Proteins in serum-free conditioned medium of DMSO-treated human MDA-MB-231 breast cancer cells (rows 1–247 of 2965)

MDA-MB-231 triple-negative breast cancer cells were cultured with DMSO vehicle as controls for a palbociclib study. For the final 24 hours they were kept in serum-free medium, which was then filtered, concentrated and analysed to capture proteins released by the cells.

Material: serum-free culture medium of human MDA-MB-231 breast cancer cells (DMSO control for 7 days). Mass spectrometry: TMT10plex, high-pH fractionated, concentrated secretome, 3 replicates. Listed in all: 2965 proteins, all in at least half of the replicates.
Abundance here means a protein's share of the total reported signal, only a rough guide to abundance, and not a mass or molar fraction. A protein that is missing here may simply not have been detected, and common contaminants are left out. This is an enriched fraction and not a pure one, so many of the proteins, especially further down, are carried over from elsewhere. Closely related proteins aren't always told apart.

- THBS1 (Thrombospondin-1); 12000 ppm, annotated in: secreted and cell surface
- PLEC (Plectin); 7800 ppm, annotated in: cytoplasm and cytoskeleton
- FLNA (Filamin-A); 6900 ppm, annotated in: cytoplasm and cell cortex
- AHNAK (Neuroblast differentiation-associated protein AHNAK); 5000 ppm, annotated in: nucleus
- FN1 (Fibronectin); 4900 ppm, annotated in: secreted and extracellular space
- CCN2 (CCN family member 2); 4400 ppm, annotated in: secreted and extracellular space
- FLNB (Filamin-B); 4300 ppm, annotated in: cytoplasm and cell cortex
- FBN1 (Fibrillin-1); 4100 ppm, annotated in: secreted and extracellular space
- QSOX1 (Sulfhydryl oxidase 1); 4000 ppm, annotated in: Golgi and secreted
- TLN1 (Talin-1); 3900 ppm, annotated in: cell projection and ruffle membrane
- PXDN (Peroxidasin homolog); 3900 ppm, annotated in: secreted and extracellular space
- SPTAN1 (Spectrin alpha chain, non-erythrocytic 1); 3800 ppm, annotated in: cytoplasm and cytoskeleton
- DYNC1H1 (Cytoplasmic dynein 1 heavy chain 1); 3800 ppm, annotated in: cytoplasm and cytoskeleton
- PKM (Pyruvate kinase PKM); 3700 ppm, annotated in: cytoplasm and nucleus
- ENO1 (Alpha-enolase); 3600 ppm, annotated in: cytoplasm and cell membrane
- HSPA8 (Heat shock cognate 71 kDa protein); 3600 ppm, annotated in: cytoplasm and melanosome
- TNC (Tenascin); 3600 ppm, annotated in: secreted and extracellular space
- FASN (Fatty acid synthase); 3600 ppm, annotated in: cytoplasm and melanosome
- HSPG2 (Basement membrane-specific heparan sulfate proteoglycan core protein); 3500 ppm, annotated in: secreted and extracellular space
- VCL (Vinculin); 3400 ppm, annotated in: cell membrane and cell junction
- MYH9 (Myosin-9); 3300 ppm, annotated in: cytoplasm and cytoskeleton
- VIM (Vimentin); 3100 ppm, annotated in: cytoplasm and cytoskeleton
- EEF2 (Elongation factor 2); 3100 ppm, annotated in: cytoplasm and nucleus
- CLSTN1 (Calsyntenin-1); 3000 ppm, annotated in: postsynaptic cell membrane and endoplasmic reticulum
- ACTN4 (Alpha-actinin-4); 2900 ppm, annotated in: nucleus and cytoplasm
- PSAP (Prosaposin); 2900 ppm, annotated in: lysosome and secreted
- HSPA4 (Heat shock 70 kDa protein 4); 2800 ppm, annotated in: cytoplasm
- STIP1 (Stress-induced-phosphoprotein 1); 2800 ppm, annotated in: cytoplasm and nucleus
- GAPDH (Glyceraldehyde-3-phosphate dehydrogenase); 2800 ppm, annotated in: cytoplasm and cytosol
- LGALS3BP (Galectin-3-binding protein); 2700 ppm, annotated in: secreted and extracellular space
- C3 (Complement C3); 2700 ppm, annotated in: secreted and cell surface
- LDHA (L-lactate dehydrogenase A chain); 2600 ppm, annotated in: cytoplasm
- LAMA5 (Laminin subunit alpha-5); 2600 ppm, annotated in: secreted and extracellular space
- VCP (Transitional endoplasmic reticulum ATPase); 2500 ppm, annotated in: cytoplasm and cytosol
- APP (Amyloid-beta precursor protein); 2500 ppm, annotated in: cell membrane and membrane
- CTSD (Cathepsin D); 2400 ppm, annotated in: lysosome and melanosome
- LAMC1 (Laminin subunit gamma-1); 2400 ppm, annotated in: secreted and extracellular space
- SPTBN1 (Spectrin beta chain, non-erythrocytic 1); 2400 ppm, annotated in: cytoplasm and cytoskeleton
- FSTL1 (Follistatin-related protein 1); 2400 ppm, annotated in: secreted
- LMNA (Prelamin-A/C); 2400 ppm, annotated in: nucleus and nucleoplasm
- GSN (Gelsolin); 2300 ppm, annotated in: cytoplasm and cytoskeleton
- ACLY (ATP-citrate synthase); 2300 ppm, annotated in: cytoplasm and cytosol
- AGRN (Agrin); 2300 ppm, annotated in: secreted and extracellular space
- LOXL2 (Lysyl oxidase homolog 2); 2200 ppm, annotated in: secreted and extracellular space
- TARS1 (Threonine--tRNA ligase 1, cytoplasmic); 2200 ppm, annotated in: cytoplasm
- PLAT (Tissue-type plasminogen activator); 2200 ppm, annotated in: secreted and extracellular space
- IQGAP1 (Ras GTPase-activating-like protein IQGAP1); 2200 ppm, annotated in: cell membrane and nucleus
- COL12A1 (Collagen alpha-1(XII) chain); 2200 ppm, annotated in: secreted and extracellular space
- IGFBP7 (Insulin-like growth factor-binding protein 7); 2100 ppm, annotated in: secreted
- FLNC (Filamin-C); 2100 ppm, annotated in: cytoplasm and membrane
- GGH (Gamma-glutamyl hydrolase); 2100 ppm, annotated in: secreted and extracellular space
- PRKDC (DNA-dependent protein kinase catalytic subunit); 2100 ppm, annotated in: nucleus and nucleolus
- TPI1 (Triosephosphate isomerase); 2100 ppm, annotated in: cytoplasm
- COL6A1 (Collagen alpha-1(VI) chain); 2100 ppm, annotated in: secreted and extracellular space
- KTN1 (Kinectin); 2100 ppm, annotated in: endoplasmic reticulum
- HSPH1 (Heat shock protein 105 kDa); 2000 ppm, annotated in: cytoplasm
- CLTC (Clathrin heavy chain 1); 2000 ppm, annotated in: cytoplasmic vesicle membrane and membrane
- CRIM1 (Cysteine-rich motor neuron 1 protein); 2000 ppm, annotated in: secreted and cell membrane
- MSN (Moesin); 2000 ppm, annotated in: cell membrane and cytoplasm
- CCT8 (T-complex protein 1 subunit theta); 1900 ppm, annotated in: cytoplasm and cytoskeleton
- NAMPT (Nicotinamide phosphoribosyltransferase); 1900 ppm, annotated in: nucleus and cytoplasm
- IGFBP4 (Insulin-like growth factor-binding protein 4); 1900 ppm, annotated in: secreted
- IPO5 (Importin-5); 1900 ppm, annotated in: cytoplasm and nucleus
- PGK1 (Phosphoglycerate kinase 1); 1900 ppm, annotated in: cytoplasm and cytosol
- TIMP2 (Metalloproteinase inhibitor 2); 1900 ppm, annotated in: secreted
- PTPRF (Receptor-type tyrosine-protein phosphatase F); 1800 ppm, annotated in: membrane
- EEF1A1 (Elongation factor 1-alpha 1); 1800 ppm, annotated in: cytoplasm and nucleus
- ACTN1 (Alpha-actinin-1); 1800 ppm, annotated in: cytoplasm and cytoskeleton
- EPRS1 (Bifunctional glutamate/proline--tRNA ligase); 1800 ppm, annotated in: cytoplasm and cytosol
- HSPA5 (Endoplasmic reticulum chaperone BiP); 1800 ppm, annotated in: endoplasmic reticulum and melanosome
- CSE1L (Exportin-2); 1800 ppm, annotated in: cytoplasm and nucleus
- TKT (Transketolase); 1800 ppm
- HSPA1B (Heat shock 70 kDa protein 1B); 1800 ppm, annotated in: cytoplasm and cytoskeleton
- HSP90AA1 (Heat shock protein HSP 90-alpha); 1800 ppm, annotated in: nucleus and cytoplasm
- SERPINE1 (Plasminogen activator inhibitor 1); 1800 ppm, annotated in: secreted
- CCN1 (CCN family member 1); 1800 ppm, annotated in: secreted
- ECM1 (Extracellular matrix protein 1); 1800 ppm, annotated in: secreted and extracellular space
- CFH (Complement factor H); 1700 ppm, annotated in: secreted
- YWHAZ (14-3-3 protein zeta/delta); 1700 ppm, annotated in: cytoplasm and melanosome
- LDHB (L-lactate dehydrogenase B chain); 1700 ppm, annotated in: cytoplasm and mitochondrion
- WDR1 (WD repeat-containing protein 1); 1700 ppm, annotated in: cytoplasm and cytoskeleton
- IGF2R (Cation-independent mannose-6-phosphate receptor); 1700 ppm, annotated in: Golgi and endosome membrane
- CAD (Multifunctional protein CAD); 1700 ppm, annotated in: cytoplasm and nucleus
- LAMB2 (Laminin subunit beta-2); 1700 ppm, annotated in: secreted and extracellular space
- TCP1 (T-complex protein 1 subunit alpha); 1700 ppm, annotated in: cytoplasm and cytosol
- PFN1 (Profilin-1); 1700 ppm, annotated in: cytoplasm and cytoskeleton
- FUCA2 (Plasma alpha-L-fucosidase); 1700 ppm, annotated in: secreted
- CFL1 (Cofilin-1); 1700 ppm, annotated in: nucleus and cytoplasm
- AARS1 (Alanine--tRNA ligase, cytoplasmic); 1600 ppm, annotated in: cytoplasm and nucleus
- PLAU (Urokinase-type plasminogen activator); 1600 ppm, annotated in: secreted
- GLG1 (Golgi apparatus protein 1); 1600 ppm, annotated in: Golgi and cytoplasm
- GPI (Glucose-6-phosphate isomerase); 1600 ppm, annotated in: cytoplasm and secreted
- APLP2 (Amyloid beta precursor like protein 2); 1600 ppm, annotated in: cell membrane and nucleus
- YWHAE (14-3-3 protein epsilon); 1600 ppm, annotated in: nucleus and cytoplasm
- CCT4 (T-complex protein 1 subunit delta); 1600 ppm, annotated in: cytoplasm and melanosome
- MTHFD1 (C-1-tetrahydrofolate synthase, cytoplasmic); 1600 ppm, annotated in: cytoplasm
- PDCD6IP (Programmed cell death 6-interacting protein); 1600 ppm, annotated in: cytoplasm and cytosol
- P4HB (Protein disulfide-isomerase); 1600 ppm, annotated in: endoplasmic reticulum and melanosome
- PSMD2 (26S proteasome non-ATPase regulatory subunit 2); 1600 ppm
- HSP90AB1 (Heat shock protein HSP 90-beta); 1600 ppm, annotated in: cytoplasm and melanosome
- CCT2 (T-complex protein 1 subunit beta); 1600 ppm, annotated in: cytoplasm
- EXT2 (Exostosin-2); 1600 ppm, annotated in: Golgi and endoplasmic reticulum
- RRBP1 (Ribosome-binding protein 1); 1600 ppm, annotated in: endoplasmic reticulum
- GDI2 (Rab GDP dissociation inhibitor beta); 1600 ppm, annotated in: cytoplasm and membrane
- NUCB1 (Nucleobindin-1); 1600 ppm, annotated in: Golgi and cytoplasm
- CCT5 (T-complex protein 1 subunit epsilon); 1500 ppm, annotated in: cytoplasm and cytoskeleton
- EZR (Ezrin); 1500 ppm, annotated in: apical cell membrane and cell projection
- DAG1 (Dystroglycan 1); 1500 ppm, annotated in: secreted and extracellular space
- UBA1 (Ubiquitin-like modifier-activating enzyme 1); 1500 ppm, annotated in: cytoplasm and mitochondrion
- GART (Trifunctional purine biosynthetic protein adenosine-3); 1500 ppm
- ACTB (Actin, cytoplasmic 1); 1500 ppm, annotated in: cytoplasm and cytoskeleton
- C4A (Complement C4-A); 1500 ppm, annotated in: secreted and synapse
- FST (Follistatin); 1500 ppm, annotated in: secreted and nucleus
- CCT3 (T-complex protein 1 subunit gamma); 1500 ppm, annotated in: cytoplasm
- GARS1 (Glycine--tRNA ligase); 1500 ppm, annotated in: cytoplasm and cell projection
- PLS3 (Plastin-3); 1500 ppm, annotated in: cytoplasm
- ATIC (Bifunctional purine biosynthesis protein ATIC); 1500 ppm, annotated in: cytoplasm and cytosol
- CCT6A (T-complex protein 1 subunit zeta); 1500 ppm, annotated in: cytoplasm
- NPEPPS (Puromycin-sensitive aminopeptidase); 1400 ppm, annotated in: cytoplasm and cytosol
- HYOU1 (Hypoxia up-regulated protein 1); 1400 ppm, annotated in: endoplasmic reticulum
- MAP4 (Microtubule-associated protein 4); 1400 ppm, annotated in: cytoplasm and cytoskeleton
- NRP1 (Neuropilin-1); 1400 ppm, annotated in: secreted and mitochondrion
- PPIA (Peptidyl-prolyl cis-trans isomerase A); 1400 ppm, annotated in: cytoplasm and secreted
- DDB1 (DNA damage-binding protein 1); 1400 ppm, annotated in: cytoplasm and nucleus
- GBA1 (Lysosomal acid glucosylceramidase); 1400 ppm, annotated in: lysosome
- LTA4H (Leukotriene A-4 hydrolase); 1400 ppm, annotated in: cytoplasm
- CCT7 (T-complex protein 1 subunit eta); 1400 ppm, annotated in: cytoplasm
- NPC2 (NPC intracellular cholesterol transporter 2); 1400 ppm, annotated in: secreted and endoplasmic reticulum
- GCN1 (Stalled ribosome sensor GCN1); 1400 ppm, annotated in: cytoplasm
- CALR (Calreticulin); 1400 ppm, annotated in: endoplasmic reticulum and cytoplasm
- DKK1 (Dickkopf-related protein 1); 1300 ppm, annotated in: secreted
- YARS1 (Tyrosine--tRNA ligase, cytoplasmic); 1300 ppm, annotated in: cytoplasm and nucleus
- EFEMP1 (EGF-containing fibulin-like extracellular matrix protein 1); 1300 ppm, annotated in: secreted and extracellular space
- TFRC (Transferrin receptor protein 1); 1300 ppm, annotated in: cell membrane and melanosome
- XRCC5 (X-ray repair cross-complementing protein 5); 1300 ppm, annotated in: nucleus and nucleolus
- ALDOA (Fructose-bisphosphate aldolase A); 1300 ppm, annotated in: cytoplasm and myofibril
- EEA1 (Early endosome antigen 1); 1300 ppm, annotated in: cytoplasm and early endosome membrane
- IGFBP1 (Insulin-like growth factor-binding protein 1); 1300 ppm, annotated in: secreted
- LAMB1 (Laminin subunit beta-1); 1300 ppm, annotated in: secreted and extracellular space
- ANXA2 (Annexin A2); 1300 ppm, annotated in: secreted and extracellular space
- TPP2 (Tripeptidyl-peptidase 2); 1300 ppm, annotated in: cytoplasm and nucleus
- STMN1 (Stathmin); 1300 ppm, annotated in: cytoplasm and cytoskeleton
- CLIC1 (Chloride intracellular channel protein 1); 1300 ppm, annotated in: nucleus and cytoplasm
- TAGLN2 (Transgelin-2); 1300 ppm
- PCNA (Proliferating cell nuclear antigen); 1300 ppm, annotated in: nucleus
- IARS1 (Isoleucine--tRNA ligase, cytoplasmic); 1300 ppm, annotated in: cytoplasm and cytosol
- LDLR (Low-density lipoprotein receptor); 1300 ppm, annotated in: cell membrane and membrane
- RACK1 (Small ribosomal subunit protein RACK1); 1200 ppm, annotated in: cell membrane and cytoplasm
- L1CAM (Neural cell adhesion molecule L1); 1200 ppm, annotated in: cell membrane and cell projection
- JAG1 (Protein jagged-1); 1200 ppm, annotated in: membrane and cell membrane
- EEF1G (Elongation factor 1-gamma); 1200 ppm
- TALDO1 (Transaldolase); 1200 ppm, annotated in: nucleus and cytoplasm
- MAN2B1 (Lysosomal alpha-mannosidase); 1200 ppm, annotated in: lysosome
- PRDX1 (Peroxiredoxin-1); 1200 ppm, annotated in: cytoplasm and melanosome
- AHCY (Adenosylhomocysteinase); 1200 ppm, annotated in: cytoplasm and melanosome
- LRP1 (Prolow-density lipoprotein receptor-related protein 1); 1200 ppm, annotated in: cell membrane and membrane
- GOLM1 (Golgi membrane protein 1); 1200 ppm, annotated in: Golgi
- PGD (6-phosphogluconate dehydrogenase, decarboxylating); 1200 ppm, annotated in: cytoplasm
- ILF3 (Interleukin enhancer-binding factor 3); 1200 ppm, annotated in: nucleus and nucleolus
- PYGB (Glycogen phosphorylase, brain form); 1200 ppm
- SYNCRIP (Heterogeneous nuclear ribonucleoprotein Q); 1200 ppm, annotated in: cytoplasm and microsome
- PLOD1 (Procollagen-lysine,2-oxoglutarate 5-dioxygenase 1); 1200 ppm, annotated in: rough endoplasmic reticulum membrane
- TGM2 (Protein-glutamine gamma-glutamyltransferase 2); 1200 ppm, annotated in: cytoplasm and cytosol
- HEXB (Beta-hexosaminidase subunit beta); 1200 ppm, annotated in: lysosome and cytoplasmic vesicle
- PCSK9 (Proprotein convertase subtilisin/kexin type 9); 1200 ppm, annotated in: cytoplasm and secreted
- PYGL (Glycogen phosphorylase, liver form); 1200 ppm, annotated in: cytoplasm and cytosol
- THOP1 (Thimet oligopeptidase); 1200 ppm, annotated in: cytoplasm
- ALCAM (CD166 antigen); 1200 ppm, annotated in: cell membrane and cell projection
- MAN2A1 (Alpha-mannosidase 2); 1200 ppm, annotated in: Golgi
- KIF5B (Kinesin-1 heavy chain); 1200 ppm, annotated in: cytoplasm and cytoskeleton
- GANAB (Neutral alpha-glucosidase AB); 1200 ppm, annotated in: endoplasmic reticulum and Golgi
- PSME1 (Proteasome activator complex subunit 1); 1200 ppm
- CAP1 (Adenylyl cyclase-associated protein 1); 1100 ppm, annotated in: cell membrane
- PGM1 (Phosphoglucomutase-1); 1100 ppm, annotated in: cytoplasm
- USP14 (Ubiquitin carboxyl-terminal hydrolase 14); 1100 ppm, annotated in: cytoplasm and cell membrane
- KPNB1 (Importin subunit beta-1); 1100 ppm, annotated in: cytoplasm and nucleus
- LAP3 (Cytosol aminopeptidase); 1100 ppm, annotated in: cytoplasm
- GAS6 (Growth arrest-specific protein 6); 1100 ppm, annotated in: secreted
- RPL4 (Large ribosomal subunit protein uL4); 1100 ppm, annotated in: cytoplasm
- PREP (Prolyl endopeptidase); 1100 ppm, annotated in: cytoplasm
- LARS1 (Leucine--tRNA ligase, cytoplasmic); 1100 ppm, annotated in: cytoplasm
- PDIA3 (Protein disulfide-isomerase A3); 1100 ppm, annotated in: endoplasmic reticulum and melanosome
- LAMC2 (Laminin subunit gamma-2); 1100 ppm, annotated in: secreted and extracellular space
- EDIL3 (EGF-like repeat and discoidin I-like domain-containing protein 3); 1100 ppm, annotated in: secreted
- XPO1 (Exportin-1); 1100 ppm, annotated in: cytoplasm and nucleus
- CTSC (Dipeptidyl peptidase 1); 1100 ppm, annotated in: lysosome
- G6PD (Glucose-6-phosphate 1-dehydrogenase); 1100 ppm, annotated in: cytoplasm and cytosol
- S100A6 (Protein S100-A6); 1100 ppm, annotated in: nucleus and cytoplasm
- HARS1 (Histidine--tRNA ligase, cytoplasmic); 1000 ppm, annotated in: cytoplasm
- FH (Fumarate hydratase, mitochondrial); 1000 ppm, annotated in: mitochondrion and cytoplasm
- NCL (Nucleolin); 1000 ppm, annotated in: nucleus and nucleolus
- SEMA7A (Semaphorin-7A); 1000 ppm, annotated in: cell membrane
- FSCN1 (Fascin); 1000 ppm, annotated in: cytoplasm and cytosol
- CALB2 (Calretinin); 1000 ppm, annotated in: synapse and cell projection
- FAT1 (Protocadherin Fat 1); 1000 ppm, annotated in: cell membrane and nucleus
- GRN (Progranulin); 1000 ppm, annotated in: secreted and lysosome
- PA2G4 (Proliferation-associated protein 2G4); 1000 ppm, annotated in: cytoplasm and nucleus
- LGALS1 (Galectin-1); 1000 ppm, annotated in: secreted and extracellular space
- HNRNPK (Heterogeneous nuclear ribonucleoprotein K); 1000 ppm, annotated in: cytoplasm and nucleus
- PGAM1 (Phosphoglycerate mutase 1); 1000 ppm
- ANXA1 (Annexin A1); 1000 ppm, annotated in: nucleus and cytoplasm
- QARS1 (Glutamine--tRNA ligase); 990 ppm, annotated in: cytoplasm and cytosol
- NARS1 (Asparagine--tRNA ligase, cytoplasmic); 990 ppm, annotated in: cytoplasm
- XRCC6 (X-ray repair cross-complementing protein 6); 980 ppm, annotated in: nucleus and chromosome
- IMPDH2 (Inosine-5'-monophosphate dehydrogenase 2); 980 ppm, annotated in: cytoplasm and nucleus
- MAP1B (Microtubule-associated protein 1B); 980 ppm, annotated in: cytoplasm and cytoskeleton
- UGP2 (UTP--glucose-1-phosphate uridylyltransferase); 970 ppm, annotated in: cytoplasm
- IDH1 (Isocitrate dehydrogenase [NADP] cytoplasmic); 970 ppm, annotated in: cytoplasm and cytosol
- HTRA1 (Serine protease HTRA1); 970 ppm, annotated in: cell membrane and secreted
- SERPINI1 (Neuroserpin); 970 ppm, annotated in: secreted and cytoplasmic vesicle
- ERAP1 (Endoplasmic reticulum aminopeptidase 1); 960 ppm, annotated in: endoplasmic reticulum
- SND1 (Staphylococcal nuclease domain-containing protein 1); 960 ppm, annotated in: cytoplasm and nucleus
- PSMC3 (26S proteasome regulatory subunit 6A); 960 ppm, annotated in: cytoplasm and nucleus
- HSP90B1 (Endoplasmin); 960 ppm, annotated in: endoplasmic reticulum and sarcoplasmic reticulum lumen
- LASP1 (LIM and SH3 domain protein 1); 960 ppm, annotated in: cytoplasm and cell cortex
- PNP (Purine nucleoside phosphorylase); 960 ppm, annotated in: cytoplasm
- KARS1 (Lysine--tRNA ligase); 960 ppm, annotated in: cytoplasm and cytosol
- NUDC (Nuclear migration protein nudC); 950 ppm, annotated in: cytoplasm and cytoskeleton
- PPIB (Peptidyl-prolyl cis-trans isomerase B); 950 ppm, annotated in: virion and endoplasmic reticulum
- CLIC4 (Chloride intracellular channel protein 4); 950 ppm, annotated in: cytoplasm and cytoskeleton
- MMP1 (Interstitial collagenase); 950 ppm, annotated in: secreted and extracellular space
- CTSZ (Cathepsin Z); 940 ppm, annotated in: lysosome
- DPP3 (Dipeptidyl peptidase 3); 940 ppm, annotated in: cytoplasm and cytosol
- TIMP1 (Metalloproteinase inhibitor 1); 930 ppm, annotated in: secreted
- CORO1C (Coronin-1C); 930 ppm, annotated in: cell membrane and cell projection
- PPP2R1A (Serine/threonine-protein phosphatase 2A 65 kDa regulatory subunit A alpha isoform); 920 ppm, annotated in: cytoplasm and nucleus
- DPYSL2 (Dihydropyrimidinase-related protein 2); 920 ppm, annotated in: cytoplasm and cytosol
- HSPD1 (60 kDa heat shock protein, mitochondrial); 920 ppm, annotated in: mitochondrion
- ADAMTS1 (A disintegrin and metalloproteinase with thrombospondin motifs 1); 920 ppm, annotated in: secreted and extracellular space
- TXNRD1 (Thioredoxin reductase 1, cytoplasmic); 920 ppm, annotated in: cytoplasm and nucleus
- CNDP2 (Cytosolic non-specific dipeptidase); 920 ppm, annotated in: cytoplasm
- GALNT2 (Polypeptide N-acetylgalactosaminyltransferase 2); 910 ppm, annotated in: Golgi and secreted
- MYOF (Myoferlin); 910 ppm, annotated in: cell membrane and nucleus
- HNRNPA2B1 (Heterogeneous nuclear ribonucleoproteins A2/B1); 910 ppm, annotated in: nucleus and nucleoplasm
- EIF3A (Eukaryotic translation initiation factor 3 subunit A); 910 ppm, annotated in: cytoplasm
- RNH1 (Ribonuclease inhibitor); 900 ppm, annotated in: cytoplasm and nucleus
- APEH (Acylamino-acid-releasing enzyme); 900 ppm, annotated in: cytoplasm
- PRKCSH (Glucosidase 2 subunit beta); 900 ppm, annotated in: endoplasmic reticulum
- SDF4 (45 kDa calcium-binding protein); 900 ppm, annotated in: Golgi and cytoplasm
- SRGN (Serglycin); 900 ppm, annotated in: cytoplasmic granule and cytolytic granule
- HSPA13 (Heat shock 70 kDa protein 13); 900 ppm, annotated in: microsome and endoplasmic reticulum
- MAT2A (S-adenosylmethionine synthase isoform type-2); 900 ppm
- FAM3C (Protein FAM3C); 900 ppm, annotated in: secreted and cytoplasmic vesicle
- CD44 (CD44 antigen); 890 ppm, annotated in: cell membrane and cell projection
- YWHAQ (14-3-3 protein theta); 890 ppm, annotated in: cytoplasm
- CARS1 (Cysteine--tRNA ligase, cytoplasmic); 880 ppm, annotated in: cytoplasm
- MDH1 (Malate dehydrogenase, cytoplasmic); 880 ppm, annotated in: cytoplasm and cytosol

Secreted matrix and matricellular proteins rank near the top, including thrombospondin-1, fibronectin, CCN2, fibrillin-1, tenascin and perlecan. Abundant intracellular proteins such as plectin, filamins and glycolytic enzymes are also prominent, probably released by cell turnover or leakage into the medium, so not every protein listed is actively secreted.